# Mib2 – E3 ubiquitin-protein ligase MIB2, Mus musculus [Q8R516]

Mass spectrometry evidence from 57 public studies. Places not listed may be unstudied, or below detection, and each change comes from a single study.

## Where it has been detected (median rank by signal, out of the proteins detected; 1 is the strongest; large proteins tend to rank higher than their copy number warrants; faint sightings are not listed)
- primary neurons  no. 2700 of 9200 (1 study)
- cortical neurons  no. 3200 of 8600 (1 study)
- glomeruli  no. 3400 of 9700 (1 study)
- anterior presomitic mesoderm  no. 3000 of 7500 (1 study)
- femur  no. 2800 of 6200 (1 study)
- hippocampus  no. 2800 of 6500 (9 studies, middle half 2000 to 3800)
- cytotoxic T cells  no. 3100 of 6800 (2 studies, 3000 to 3200)
- posterior presomitic mesoderm  no. 3300 of 7400 (1 study)
- cerebellum  no. 3100 of 6000 (1 study)
- forearm bone  no. 3300 of 6400 (1 study)
- brain  no. 3600 of 7300 (8 studies, middle half 3200 to 4100)
- thalamus  no. 4000 of 8800 (1 study)
- somites  no. 3800 of 7500 (1 study)
- cerebral cortex  no. 3800 of 6800 (6 studies, 1300 to 4400)
- brown adipose tissue  no. 3100 of 4700 (1 study)
- striatum  no. 4300 of 8300 (2 studies, 3500 to 5200)
- bone marrow-derived macrophages  no. 4200 of 7800 (1 study)
- pelvis  no. 3900 of 6100 (1 study)
- embryonic stem cells  no. 4300 of 7200 (3 studies, 3400 to 4800)
- liver  no. 4200 of 7000 (3 studies, 2800 to 5200)
- bone marrow inflammatory monocytes  no. 4300 of 6700 (1 study)
- kidney  no. 5500 of 11000 (1 study)
- prefrontal cortex  no. 4300 of 6400 (1 study)
- round spermatids  no. 4600 of 7000 (1 study)
- microglia  no. 5100 of 8300 (2 studies, 4600 to 5700)
- retina  no. 4800 of 7300 (1 study)
- podocytes  no. 4900 of 7400 (1 study)
- MIN6 cells  no. 5500 of 8300 (1 study)
- embryonic fibroblasts  no. 5900 of 9000 (1 study)
- lung  no. 6300 of 9700 (1 study)

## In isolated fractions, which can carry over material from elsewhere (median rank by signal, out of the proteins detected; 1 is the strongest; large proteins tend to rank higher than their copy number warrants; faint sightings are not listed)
- embryonic stem cells, chromatin  no. 1600 of 7900 (1 study)
- cerebral cortex, synaptoneurosomes  no. 2200 of 8600 (1 study)

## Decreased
- Compound 27 Elovl1 inhibitor (5 days) vs vehicle [cytoplasmic fraction of bone marrow cells from INR leukemic mice co-cultured with bone marrow endothelial cells]: 1.6x (n=3)
- high-fat diet vs normal chow diet [interscapular brown adipose tissue of mice]: 1.4x (n=4)
- CYLD-deficient vs wild-type, day 4 of reprogramming [mouse embryonic fibroblasts and early iPSC colonies during reprogramming with Yamanaka factors]: 1.8x (n=3)
- CCl4 vs olive oil control [liver of male C57BL/6 mice]: 3.3x (n=3)

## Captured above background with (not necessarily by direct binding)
- PSD95 turboID vs cytosolic turboID [streptavidin pull-downs of biotinylated proteins from mouse cortical neurons]: 2.5x (n=2)
- PSD95 intrabody-TurboID vs control TurboID, wild-type mice, 1 month [biotinylated proteins captured from hippocampal CA1 pyramidal neurons of mice]: 3.1x (n=4)
- PSD95 intrabody-TurboID vs control TurboID, AppNL-G-F mice, 1 month [biotinylated proteins captured from hippocampal CA1 pyramidal neurons of mice]: 3x (n=4)
- PSD95 intrabody-TurboID vs control TurboID, wild-type mice, 6 months [biotinylated proteins captured from hippocampal CA1 pyramidal neurons of mice]: 2.8x (n=4)
- PSD95 intrabody-TurboID vs control TurboID, AppNL-G-F mice, 6 months [biotinylated proteins captured from hippocampal CA1 pyramidal neurons of mice]: 2.6x (n=4); this study has 3 more such comparisons
- RACK2 pull-down vs beads without RACK2, both with 10 uM KIKIC peptide [pull-downs with avidin beads from mouse liver lysate]: 2.3x (n=2)
- PSD-targeted TurboID vs no TurboID [streptavidin pull-downs from somatosensory cortex of Tlx3-Cre mice (layer 5 IT neurons)]: quantified only in Tlx3 PSD (n=2)
- PSD-targeted TurboID vs no TurboID [streptavidin pull-downs from somatosensory cortex of Sim1-Cre mice (layer 5 PT neurons)]: quantified only in Sim1 PSD (n=2)

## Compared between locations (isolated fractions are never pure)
- kidney vs brain [Mus musculus]: 1.5x lower (n=2)
- liver vs brain [Mus musculus]: 1.3x lower (n=2)
- lung vs liver, ZT7 [Mus musculus nuclear extract]: 2.1x higher (n=3)

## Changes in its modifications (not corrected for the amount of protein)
- S251 phosphorylation (Q8R516): chronic insulin vs untreated, both insulin-stimulated [mouse 3T3-L1 adipocytes differentiated in culture]: 2.4x lower (n=4)
- S251 phosphorylation (Q8R516): ruxolitinib and EPO vs EPO alone, wild-type JAK2 [mouse Ba/F3 pro-B cells expressing JAK2]: 1.7x lower (n=4)
- S251 phosphorylation (Q8R516): 4OHT induction of cRAF-ErT2 (2 h) vs non-induced, both with DMSO [Erk1-knockout, Erk2-null mouse embryonic stem cells expressing analogue-sensitive Erk2 Q103A and inducible cRAF-ErT2]: 1.5x higher (n=3)
- S251 phosphorylation (Q8R516): 1-NM-PP1 vs DMSO pretreatment, both with 4OHT induction [Erk1-knockout, Erk2-null mouse embryonic stem cells expressing analogue-sensitive Erk2 Q103A and inducible cRAF-ErT2]: 1.7x lower (n=3)
- S251 phosphorylation (Q8R516): enalapril and metoprolol vs saline, in sham-operated mice [left ventricle tissue of adult mice]: 2.1x lower (n=6)